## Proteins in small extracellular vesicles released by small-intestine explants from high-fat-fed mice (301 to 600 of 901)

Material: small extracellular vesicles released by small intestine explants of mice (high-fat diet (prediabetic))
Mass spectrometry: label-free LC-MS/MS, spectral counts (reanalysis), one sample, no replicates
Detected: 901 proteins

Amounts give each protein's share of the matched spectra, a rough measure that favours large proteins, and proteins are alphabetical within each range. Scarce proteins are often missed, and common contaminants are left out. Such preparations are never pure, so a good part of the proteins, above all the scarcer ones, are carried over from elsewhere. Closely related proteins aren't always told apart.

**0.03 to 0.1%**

| symbol | description | usual location |
| --- | --- | --- |
| Abat | 4-aminobutyrate aminotransferase, mitochondrial | mitochondrion |
| Acad9 | Complex I assembly factor ACAD9, mitochondrial | mitochondrion |
| Acads | Short-chain specific acyl-CoA dehydrogenase, mitochondrial | mitochondrion |
| Ace | Angiotensin-converting enzyme | cell membrane and cytoplasm |
| Ace2 | Angiotensin-converting enzyme 2 | secreted and cell membrane |
| Acot1 | Acyl-coenzyme A thioesterase 1 | cytoplasm and cytosol |
| Acot7 | Cytosolic acyl coenzyme A thioester hydrolase | cytoplasm and cytosol |
| Acss1 | Acetyl-coenzyme A synthetase 2-like, mitochondrial | mitochondrion |
| Acss2 | Acetyl-coenzyme A synthetase, cytoplasmic | cytoplasm and cytosol |
| Actl6a | Actin-like protein 6A | nucleus |
| Actn4 | Alpha-actinin-4 | nucleus and cytoplasm |
| Adh5 | Alcohol dehydrogenase class-3 | cytoplasm |
| Adh6a | Alcohol dehydrogenase 6A (class V) |  |
| Adsl | Adenylosuccinate lyase |  |
| Ak2 | Adenylate kinase 2, mitochondrial | mitochondrion |
| Ak3 | GTP:AMP phosphotransferase AK3, mitochondrial | mitochondrion |
| Akr7a2 | Aflatoxin B1 aldehyde reductase member 2 | mitochondrion and Golgi |
| Aldh5a1 | Succinate-semialdehyde dehydrogenase, mitochondrial | mitochondrion |
| Aldh6a1 | Methylmalonate-semialdehyde/malonate-semialdehyde dehydrogenase [acylating], mitochondrial | mitochondrion |
| Alpi | Alkaline phosphatase |  |
| Anxa2 | Annexin A2 | secreted and extracellular space |
| Anxa4 | Annexin A4 | zymogen granule membrane |
| Ap1g1 | AP-1 complex subunit gamma-1 | Golgi and cytoplasmic vesicle |
| Ap1m2 | AP-1 complex subunit mu-2 | Golgi and cytoplasmic vesicle |
| Ap2m1 | AP-2 complex subunit mu | cell membrane and membrane |
| Apob | Apolipoprotein B-100 | cytoplasm and secreted |
| Apoe | Apolipoprotein E | secreted and extracellular space |
| Aprt | Adenine phosphoribosyltransferase | cytoplasm |
| Arf1 | ADP-ribosylation factor 1 | Golgi and synapse |
| Arhgdia | Rho GDP-dissociation inhibitor 1 | cytoplasm |
| Arpc1a | Actin-related protein 2/3 complex subunit 1A | cytoplasm and cytoskeleton |
| Arpc1b | Actin-related protein 2/3 complex subunit 1B | cytoplasm and cytoskeleton |
| Arpc3 | Actin-related protein 2/3 complex subunit 3 | cytoplasm and cytoskeleton |
| Arpc4 | Actin-related protein 2/3 complex subunit 4 | cytoplasm and cytoskeleton |
| Atp5f1c | ATP synthase F(1) complex subunit gamma, mitochondrial | mitochondrion |
| Atp6v1a | V-type proton ATPase catalytic subunit A | cytoplasm and cytosol |
| Atp6v1b2 | V-type proton ATPase subunit B, brain isoform | apical cell membrane and melanosome |
| Bcat2 | Branched-chain-amino-acid aminotransferase, mitochondrial | mitochondrion |
| Blmh | Bleomycin hydrolase | cytoplasm and cytoplasmic granule |
| Blvra | Biliverdin reductase A | cytoplasm and cytosol |
| Bphl | Serine hydrolase BPHL | mitochondrion |
| Bub3 | Mitotic checkpoint protein BUB3 | nucleus and chromosome |
| C3 | Complement C3 | secreted and cell surface |
| C4b | Complement C4-B | secreted and cell surface |
| Ca3 | Carbonic anhydrase 3 | cytoplasm |
| Cab39 | Calcium-binding protein 39 | cytoplasm |
| Calr | Calreticulin | endoplasmic reticulum and cytoplasm |
| Cap2 | Adenylyl cyclase-associated protein 2 | cell membrane |
| Capn1 | Calpain-1 catalytic subunit | cytoplasm and cell membrane |
| Capza2 | F-actin-capping protein subunit alpha-2 |  |
| Casp6 | Caspase-6 | cytoplasm and nucleus |
| Cavin1 | Caveolae-associated protein 1 | membrane and caveola |
| Cbr1 | Carbonyl reductase [NADPH] 1 | cytoplasm |
| Cbs | Cystathionine beta-synthase | cytoplasm and nucleus |
| Cct2 | T-complex protein 1 subunit beta | cytoplasm |
| Cct3 | T-complex protein 1 subunit gamma | cytoplasm |
| Cct4 | T-complex protein 1 subunit delta | cytoplasm and melanosome |
| Cct5 | T-complex protein 1 subunit epsilon | cytoplasm and cytoskeleton |
| Cct7 | T-complex protein 1 subunit eta | cytoplasm |
| Cdc42 | Cell division control protein 42 homolog | cell membrane and midbody |
| Cdh17 | Cadherin-17 | cell membrane |
| Cela3b | Chymotrypsin-like elastase family member 3B |  |
| Ces2e | Pyrethroid hydrolase Ces2e | microsome |
| Cfl1 | Cofilin-1 | nucleus and cytoplasm |
| Chkb | Choline/ethanolamine kinase |  |
| Col6a1 | Collagen alpha-1(VI) chain | secreted and extracellular space |
| Col6a2 | Collagen alpha-2(VI) chain | secreted and extracellular space |
| Col6a4 | Collagen alpha-4(VI) chain | secreted and extracellular space |
| Comp | Cartilage oligomeric matrix protein | secreted and extracellular space |
| Copb1 | Coatomer subunit beta | cytoplasm and Golgi |
| Copg1 | Coatomer subunit gamma-1 | cytoplasm and cytosol |
| Coro1a | Coronin-1A | cytoplasm and cytoskeleton |
| Coro1b | Coronin-1B | cytoplasm and cytoskeleton |
| Cp | Ceruloplasmin | secreted |
| Crat | Carnitine O-acetyltransferase | endoplasmic reticulum and peroxisome |
| Crot | Peroxisomal carnitine O-octanoyltransferase | peroxisome |
| Csrp1 | Cysteine and glycine-rich protein 1 | nucleus |
| Cstf1 | Cleavage stimulation factor subunit 1 | nucleus |
| Ctnna1 | Catenin alpha-1 | cytoplasm and cytoskeleton |
| Ctnnb1 | Catenin beta-1 | cytoplasm and nucleus |
| Ctsb | Cathepsin B | lysosome and melanosome |
| Ctsz | Cathepsin Z | lysosome |
| Cul1 | Cullin-1 |  |
| Cul3 | Cullin-3 | nucleus and Golgi |
| Cul5 | Cullin-5 | nucleus |
| Cuzd1 | CUB and zona pellucida-like domain-containing protein 1 | zymogen granule membrane |
| Dcn | Decorin | secreted and extracellular space |
| Ddah2 | Putative hydrolase DDAH2 | cytoplasm and mitochondrion |
| Ddc | Aromatic-L-amino-acid decarboxylase |  |
| Ddx17 | Probable ATP-dependent RNA helicase DDX17 | nucleus and nucleolus |
| Dera | Deoxyribose-phosphate aldolase | cytoplasm and cytoplasmic granule |
| Dglucy | D-glutamate cyclase, mitochondrial | mitochondrion |
| Dhx15 | ATP-dependent RNA helicase DHX15 | nucleus and nucleolus |
| Dhx9 | ATP-dependent RNA helicase A | nucleus and nucleoplasm |
| Dpep1 | Dipeptidase 1 | apical cell membrane and cell projection |
| Dpysl3 | Dihydropyrimidinase-related protein 3 | cytoplasm and cell projection |
| Dynll2 | Dynein light chain 2, cytoplasmic | cytoplasm and cytoskeleton |
| Echs1 | Enoyl-CoA hydratase, mitochondrial | mitochondrion |
| Efemp1 | EGF-containing fibulin-like extracellular matrix protein 1 | secreted and extracellular space |
| Eftud2 | 116 kDa U5 small nuclear ribonucleoprotein component | nucleus |
| Eif2s3x | Eukaryotic translation initiation factor 2 subunit 3, X-linked | cytoplasm and cytosol |
| Eif3b | Eukaryotic translation initiation factor 3 subunit B | cytoplasm and stress granule |
| Eif3i | Eukaryotic translation initiation factor 3 subunit I | cytoplasm |
| Eif3l | Eukaryotic translation initiation factor 3 subunit L | cytoplasm |
| Eif4a2 | Eukaryotic initiation factor 4A-II |  |
| Eif6 | Eukaryotic translation initiation factor 6 | cytoplasm and nucleus |
| Eloc | Elongin-C | nucleus |
| Eml4 | Echinoderm microtubule-associated protein-like 4 | cytoplasm and cytoskeleton |
| Eppk1 | Epiplakin | cytoplasm and cytoskeleton |
| Erap1 | Endoplasmic reticulum aminopeptidase 1 | endoplasmic reticulum |
| Etf1 | Eukaryotic peptide chain release factor subunit 1 | cytoplasm |
| Ethe1 | Persulfide dioxygenase ETHE1, mitochondrial | cytoplasm and nucleus |
| F5 | Coagulation factor V | secreted |
| Fbln1 | Fibulin-1 | secreted and extracellular space |
| Fcsk | L-fucose kinase |  |
| Fdps | Farnesyl pyrophosphate synthase | cytoplasm |
| Fermt3 | Fermitin family homolog 3 | cell projection and podosome |
| Fgb | Fibrinogen beta chain | secreted |
| Fh | Fumarate hydratase, mitochondrial | mitochondrion and cytoplasm |
| Fhl1 | Four and a half LIM domains protein 1 | cytoplasm and nucleus |
| Galk1 | Galactokinase |  |
| Gars1 | Glycine--tRNA ligase | cytoplasm and mitochondrion |
| Gart | Trifunctional purine biosynthetic protein adenosine-3 |  |
| Gcat | 2-amino-3-ketobutyrate coenzyme A ligase, mitochondrial | mitochondrion and nucleus |
| Gdi1 | Rab GDP dissociation inhibitor alpha | cytoplasm and Golgi |
| Gfpt1 | Glutamine--fructose-6-phosphate aminotransferase [isomerizing] 1 |  |
| Gfus | GDP-L-fucose synthase |  |
| Glod4 | Glyoxalase domain-containing protein 4 | mitochondrion |
| Gnb1 | Guanine nucleotide-binding protein G(I)/G(S)/G(T) subunit beta-1 |  |
| Gpd1l | Glycerol-3-phosphate dehydrogenase 1-like protein | cytoplasm |
| Gpt | Alanine aminotransferase 1 | cytoplasm |
| Gpx2 | Glutathione peroxidase 2 | cytoplasm and cytosol |
| Gpx3 | Glutathione peroxidase 3 | secreted |
| Gpx4 | Phospholipid hydroperoxide glutathione peroxidase GPX4 | mitochondrion and cytoplasm |
| Grhpr | Glyoxylate reductase/hydroxypyruvate reductase |  |
| Gsta13 | Glutathione S-transferase |  |
| Gsta4 | Glutathione S-transferase A4 | cytoplasm |
| Gstt2 | Glutathione S-transferase theta-2 | cytoplasm and cytosol |
| H2-Q10 | H-2 class I histocompatibility antigen, Q10 alpha chain | membrane |
| H2ac4 | Histone H2A type 1-B | nucleus and chromosome |
| H3-3a | Histone H3.3 | nucleus and chromosome |
| Hars1 | Histidine--tRNA ligase, cytoplasmic | cytoplasm |
| Hcfc1 | Host cell factor 1 | nucleus and cytoplasm |
| Heph | Hephaestin | basolateral cell membrane |
| Hibch | 3-hydroxyisobutyryl-CoA hydrolase, mitochondrial | mitochondrion |
| Hint1 | Adenosine 5'-monophosphoramidase HINT1 | cytoplasm and nucleus |
| Hspa1a | Heat shock 70 kDa protein 1A | cytoplasm and nucleus |
| Hspa2 | Heat shock-related 70 kDa protein 2 | cytoplasm and cytoskeleton |
| Iah1 | Isoamyl acetate-hydrolyzing esterase 1 homolog |  |
| Iars1 | Isoleucine--tRNA ligase, cytoplasmic | cytoplasm and cytosol |
| Iars2 | Isoleucine--tRNA ligase, mitochondrial | mitochondrion |
| Idh3a | Isocitrate dehydrogenase [NAD] subunit alpha, mitochondrial | mitochondrion |
| Ilf2 | Interleukin enhancer-binding factor 2 | nucleus and nucleolus |
| Ilf3 | Interleukin enhancer-binding factor 3 | nucleus and nucleolus |
| Impa1 | Inositol monophosphatase 1 | cytoplasm |
| Iqgap1 | Ras GTPase-activating-like protein IQGAP1 | cell membrane and nucleus |
| Itih3 | Inter-alpha-trypsin inhibitor heavy chain H3 | secreted |
| Itpa | Inosine triphosphate pyrophosphatase | cytoplasm |
| Klk1 | Kallikrein-1 |  |
| Krt19 | Keratin, type I cytoskeletal 19 |  |
| Krt8 | Keratin, type II cytoskeletal 8 | cytoplasm and nucleus |
| Lgals1 | Galectin-1 | secreted and extracellular space |
| Lgals3 | Galectin-3 | cytoplasm and nucleus |
| Lmod1 | Leiomodin-1 | cytoplasm and myofibril |
| Lum | Lumican | secreted and extracellular space |
| Mapk1 | Mitogen-activated protein kinase 1 | cytoplasm and cytoskeleton |
| Mat2a | S-adenosylmethionine synthase isoform type-2 |  |
| Mat2b | Methionine adenosyltransferase 2 subunit beta |  |
| Mcts1 | Malignant T-cell-amplified sequence 1 | cytoplasm |
| Mif | Macrophage migration inhibitory factor | secreted and cytoplasm |
| Mpi | Mannose-6-phosphate isomerase | cytoplasm |
| Mpst | 3-mercaptopyruvate sulfurtransferase | cytoplasm and mitochondrion |
| Msra | Mitochondrial peptide methionine sulfoxide reductase | mitochondrion and cytoplasm |
| Mthfd1 | C-1-tetrahydrofolate synthase, cytoplasmic | cytoplasm |
| Mtrex | Exosome RNA helicase MTR4 | nucleus and nucleoplasm |
| Myg1 | MYG1 exonuclease | nucleus and nucleoplasm |
| Myh9 | Myosin-9 | cytoplasm and cytoskeleton |
| Myl6 | Myosin light polypeptide 6 |  |
| Naaladl1 | Aminopeptidase NAALADL1 | apical cell membrane |
| Nampt | Nicotinamide phosphoribosyltransferase | nucleus and cytoplasm |
| Naxd | ATP-dependent (S)-NAD(P)H-hydrate dehydratase | mitochondrion |
| Ndufv1 | NADH dehydrogenase [ubiquinone] flavoprotein 1, mitochondrial | mitochondrion |
| Nhlrc2 | NHL repeat-containing protein 2 | cytoplasm and cytosol |
| Niban1 | Protein Niban 1 | cytoplasm and membrane |
| Nid2 | Nidogen-2 | secreted and extracellular space |
| Nit1 | Deaminated glutathione amidase | mitochondrion and cytoplasm |
| Nme2 | Nucleoside diphosphate kinase B | cytoplasm and cell projection |
| Nqo1 | NAD(P)H dehydrogenase [quinone] 1 | cytoplasm and cytosol |
| Nt5c3a | Cytosolic 5'-nucleotidase 3A | cytoplasm |
| Nup133 | Nuclear pore complex protein Nup133 | nucleus and nuclear pore complex |
| Ola1 | Obg-like ATPase 1 | cytoplasm and nucleus |
| Oplah | 5-oxoprolinase | cytoplasm and cytosol |
| Otub1 | Ubiquitin thioesterase OTUB1 | cytoplasm |
| Oxct1 | Succinyl-CoA:3-ketoacid coenzyme A transferase 1, mitochondrial | mitochondrion |
| Pabpc1 | Polyadenylate-binding protein 1 | cytoplasm and stress granule |
| Pccb | Propionyl-CoA carboxylase beta chain, mitochondrial | mitochondrion |
| Pcna | Proliferating cell nuclear antigen | nucleus |
| Pdhb | Pyruvate dehydrogenase E1 component subunit beta, mitochondrial | mitochondrion |
| Pdxk | Pyridoxal kinase | cytoplasm and cytosol |
| Pex7 | Peroxisomal targeting signal 2 receptor | cytoplasm and cytosol |
| Pfas | Phosphoribosylformylglycinamidine synthase | cytoplasm |
| Pfkm | ATP-dependent 6-phosphofructokinase, muscle type | cytoplasm and cell projection |
| Pgam1 | Phosphoglycerate mutase 1 |  |
| Pgm3 | Phosphoacetylglucosamine mutase |  |
| Plg | Plasminogen | secreted |
| Pls3 | Plastin-3 | cytoplasm |
| Pmpca | Mitochondrial-processing peptidase subunit alpha | mitochondrion |
| Pnlip | Pancreatic triacylglycerol lipase | secreted |
| Pnliprp1 | Inactive pancreatic lipase-related protein 1 | secreted |
| Ppat | Amidophosphoribosyltransferase |  |
| Ppid | Peptidyl-prolyl cis-trans isomerase D | cytoplasm and nucleus |
| Ppif | Peptidyl-prolyl cis-trans isomerase F, mitochondrial | mitochondrion |
| Ppp3ca | Protein phosphatase 3 catalytic subunit alpha | cytoplasm and cell membrane |
| Ppp5c | Serine/threonine-protein phosphatase 5 | nucleus and cytoplasm |
| Ppp6c | Serine/threonine-protein phosphatase 6 catalytic subunit | mitochondrion and cytoplasm |
| Prdx2 | Peroxiredoxin-2 | cytoplasm |
| Prdx5 | Peroxiredoxin-5, mitochondrial | mitochondrion and cytoplasm |
| Prkaca | cAMP-dependent protein kinase catalytic subunit alpha | cytoplasm and cell membrane |
| Prkg1 | cGMP-dependent protein kinase 1 | cytoplasm |
| Prmt5 | Protein arginine N-methyltransferase 5 | cytoplasm and nucleus |
| Psat1 | Phosphoserine aminotransferase |  |
| Psma2 | Proteasome subunit alpha type-2 | cytoplasm and nucleus |
| Psma5 | Proteasome subunit alpha type-5 | cytoplasm and nucleus |
| Psmb10 | Proteasome subunit beta type-10 | cytoplasm and nucleus |
| Psmb6 | Proteasome subunit beta type-6 | cytoplasm and nucleus |
| Psmc2 | 26S proteasome regulatory subunit 7 | cytoplasm |
| Psmd1 | 26S proteasome non-ATPase regulatory subunit 1 |  |
| Psmd13 | 26S proteasome non-ATPase regulatory subunit 13 |  |
| Psmd2 | 26S proteasome non-ATPase regulatory subunit 2 |  |
| Psme1 | Proteasome activator complex subunit 1 |  |
| Psme3 | Proteasome activator complex subunit 3 | nucleus and cytoplasm |
| Ptgr1 | Prostaglandin reductase 1 | cytoplasm |
| Ptpa | Serine/threonine-protein phosphatase 2A activator | cytoplasm and nucleus |
| Ptpn11 | Tyrosine-protein phosphatase non-receptor type 11 | cytoplasm |
| Pxdn | Peroxidasin homolog | secreted and extracellular space |
| Pycr3 | Pyrroline-5-carboxylate reductase 3 | cytoplasm |
| Pygl | Glycogen phosphorylase, liver form | cytoplasm and cytosol |
| Q3UWH9 | Peptidyl-prolyl cis-trans isomerase |  |
| Q91V76 | Ester hydrolase C11orf54 homolog | nucleus and cytoplasm |
| Qdpr | Dihydropteridine reductase |  |
| QNG1 | Queuosine 5'-phosphate N-glycosylase/hydrolase |  |
| Rab11b | Ras-related protein Rab-11B | recycling endosome membrane and cytoplasmic vesicle |
| Rab21 | Ras-related protein Rab-21 | endoplasmic reticulum and Golgi |
| Rab2a | Ras-related protein Rab-2A | endoplasmic reticulum and melanosome |
| Rab5c | Ras-related protein Rab-5C | cell membrane and early endosome membrane |
| Rbbp4 | Histone-binding protein RBBP4 | nucleus and chromosome |
| Rcc2 | Protein RCC2 | nucleus and nucleolus |
| Rplp0 | Large ribosomal subunit protein uL10 | nucleus and cytoplasm |
| Rps3 | Small ribosomal subunit protein uS3 | cytoplasm and nucleus |
| Rps3a | Small ribosomal subunit protein eS1 | cytoplasm and nucleus |
| Rpsa | Small ribosomal subunit protein uS2 | cell membrane and cytoplasm |
| Rras | Ras-related protein R-Ras | cell membrane |
| Rrm1 | Ribonucleoside-diphosphate reductase large subunit | cytoplasm |
| Rtcb | RNA-splicing ligase RtcB homolog | nucleus and cytoplasm |
| Sars1 | Serine--tRNA ligase, cytoplasmic | cytoplasm and nucleus |
| Sec23a | Protein transport protein Sec23A | cytoplasmic vesicle and copii-coated vesicle membrane |
| Sec24c | SEC24 homolog C, COPII coat complex component |  |
| Septin11 | Septin-11 | cytoplasm and cytoskeleton |
| Septin5 | Septin-5 | cytoplasm and cytoskeleton |
| Serpina1b | Alpha-1-antitrypsin 1-2 | secreted |
| Serpinb6 | Serpin B6 | cytoplasm |
| Serpind1 | Heparin cofactor 2 |  |
| Sf3b3 | Splicing factor 3B subunit 3 | nucleus |
| Snrnp200 | U5 small nuclear ribonucleoprotein 200 kDa helicase | nucleus |
| Snrnp40 | U5 small nuclear ribonucleoprotein 40 kDa protein | nucleus |
| Sod2 | Superoxide dismutase [Mn], mitochondrial | mitochondrion |
| Sptan1 | Spectrin alpha chain, non-erythrocytic 1 | cytoplasm and cytoskeleton |
| Srm | Spermidine synthase |  |
| Supt16h | FACT complex subunit SPT16 | nucleus and chromosome |
| Tf | Serotransferrin | secreted |
| Tgm2 | Protein-glutamine gamma-glutamyltransferase 2 | cytoplasm and cytosol |
| Thbs4 | Thrombospondin-4 | endoplasmic reticulum and sarcoplasmic reticulum |
| Thop1 | Thimet oligopeptidase | cytoplasm |
| Tkfc | Triokinase/FMN cyclase |  |
| Tle3 | Transducin-like enhancer protein 3 | nucleus |
| Top1 | DNA topoisomerase 1 | nucleus and nucleolus |
| Top2b | DNA topoisomerase 2-beta | nucleus and nucleolus |
| Tpt1 | Translationally-controlled tumor protein | cytoplasm |
| Try4 | Trypsin-4 | secreted and extracellular space |
| Tst | Thiosulfate sulfurtransferase | mitochondrion |
| Txnl1 | Thioredoxin-like protein 1 | cytoplasm and nucleus |
| Txnrd1 | Thioredoxin reductase 1, cytoplasmic | cytoplasm |
| Ube2k | Ubiquitin-conjugating enzyme E2 K | cytoplasm |
| Ube2z | Ubiquitin-conjugating enzyme E2 Z | cytoplasm and nucleus |
| Ufc1 | Ubiquitin-fold modifier-conjugating enzyme 1 |  |
| Uggt1 | UDP-glucose:glycoprotein glucosyltransferase 1 | endoplasmic reticulum |
| Ugp2 | UTP--glucose-1-phosphate uridylyltransferase | cytoplasm |
| Upp1 | Uridine phosphorylase 1 |  |
| Uqcrc1 | Cytochrome b-c1 complex subunit 1, mitochondrial | mitochondrion |
| Urod | Uroporphyrinogen decarboxylase | cytoplasm and cytosol |
| Uso1 | General vesicular transport factor p115 | cytoplasm and cytosol |
| Vps29 | Vacuolar protein sorting-associated protein 29 | cytoplasm and membrane |
| Vps35 | Vacuolar protein sorting-associated protein 35 | cytoplasm and membrane |
| Wars1 | Tryptophan--tRNA ligase, cytoplasmic | cytoplasm |
| Wdr77 | Methylosome protein WDR77 | nucleus and cytoplasm |
| Xpo1 | Exportin-1 | cytoplasm and nucleus |
| Ywhab | 14-3-3 protein beta/alpha | cytoplasm and melanosome |
| Ywhae | 14-3-3 protein epsilon | nucleus and cytoplasm |
| Ywhag | 14-3-3 protein gamma | cytoplasm and cytosol |
| Ywhaz | 14-3-3 protein zeta/delta | cytoplasm and melanosome |